## Chlamydomonas reinhardtii CHLRE_12g494750v5, Uncharacterized protein

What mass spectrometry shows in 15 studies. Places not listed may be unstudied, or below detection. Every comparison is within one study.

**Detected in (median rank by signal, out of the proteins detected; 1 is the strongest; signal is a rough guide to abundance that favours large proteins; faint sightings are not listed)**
cultured cells | rank 390 of 2600 (12 studies, middle half 320 to 480)

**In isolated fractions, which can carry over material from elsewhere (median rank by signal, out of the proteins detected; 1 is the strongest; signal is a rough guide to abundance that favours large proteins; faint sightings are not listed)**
culture medium | rank 72 of 450 (1 study)
cultured cells, thylakoids | rank 240 of 2200 (1 study)
cultured cells, membranes | rank 300 of 1800 (1 study)

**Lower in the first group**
Chlamydomonas reinhardtii CC-4349 cells grown photoautotrophically | very low CO2 (24 h) vs high CO2, in wild type | 1.8-fold (n=6)